Bacteroides thetaiotaomicron Histidine triad (HIT) protein (BT_4586)

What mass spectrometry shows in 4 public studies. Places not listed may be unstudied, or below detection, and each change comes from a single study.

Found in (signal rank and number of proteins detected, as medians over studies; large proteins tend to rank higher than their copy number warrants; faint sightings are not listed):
cultured cells (Bacteroides thetaiotaomicron with Agathobacter rectalis) | no. 600 of 2000 (1 study)
cultured cells | no. 680 of 1900 (4 studies, 360 to 810)

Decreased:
egg-white protein vs glucose as sole carbon source — Bacteroides thetaiotaomicron VPI-5482 cultures in minimal medium — 1.8x (n=3)
mucin vs glucose as sole carbon source — Bacteroides thetaiotaomicron VPI-5482 cultures in minimal medium — 2x (n=3)